**Brain biogenic amines in experienced foragers versus newly emerged honeybee (Apis mellifera) workers**

Experienced foragers, caught at least four days after foraging onset, were compared with workers on the day of adult emergence. Pooled brains were analysed by targeted LC-MS/MS for neuromodulatory amines and related metabolites. Serotonin and kynurenine both derive from tryptophan, while tyramine, octopamine and dopamine derive from tyrosine.

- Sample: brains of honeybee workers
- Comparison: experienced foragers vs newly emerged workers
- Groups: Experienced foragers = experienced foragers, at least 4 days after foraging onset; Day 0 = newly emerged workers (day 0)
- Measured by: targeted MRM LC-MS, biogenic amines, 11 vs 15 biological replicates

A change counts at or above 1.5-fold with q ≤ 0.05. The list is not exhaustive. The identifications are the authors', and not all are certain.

Of 6 compounds compared, none was higher and 5 lower in “Experienced foragers” than in “Day 0”.

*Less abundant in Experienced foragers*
Kynurenine: 4.6×, 11/11 agree; Tyramine: 3.2×, 11/11 agree; Dopamine: 3×, 11/11 agree; Octopamine: 1.9×, 11/11 agree; Serotonin: 1.6×, 11/11 agree.

Kynurenine shows the largest drop, and the tyrosine-derived amines and serotonin are also lower. Both tryptophan and tyrosine metabolism therefore differ between the oldest and youngest workers. Age, behaviour, diet and gut microbiota all differ between these groups.